Extended synaptotagmin-3 (ESYT3), Homo sapiens

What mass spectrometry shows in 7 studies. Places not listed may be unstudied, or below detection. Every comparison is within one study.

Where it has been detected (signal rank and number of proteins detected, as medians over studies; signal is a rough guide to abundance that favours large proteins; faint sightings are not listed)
- fibroblastic foci [rank 150 of 2700 (1 study)]
- stratum corneum [rank 2200 of 3500 (1 study)]
- organotypic epidermis [rank 3500 of 6700 (1 study)]
- KYSE-270 cells [rank 4800 of 8300 (1 study)]

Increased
- skin tape strips from adults with moderate-to-severe atopic dermatitis, abrocitinib arm; abrocitinib 4 weeks vs before treatment, lesional skin: 2.3-fold (n=11)

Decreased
- early-stage non-small cell lung cancer tumours; squamous cell carcinoma vs adenocarcinoma: 1.7-fold (n=32)
- early-stage non-small cell lung cancer tumours; large cell carcinoma vs adenocarcinoma: 1.5-fold (n=22)

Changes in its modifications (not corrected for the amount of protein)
- S591 and/or Y593 and/or T594 phosphorylation (A0FGR9): human ML-1 cells; 10% serum (10 min) vs untreated: 2-fold higher (n=4)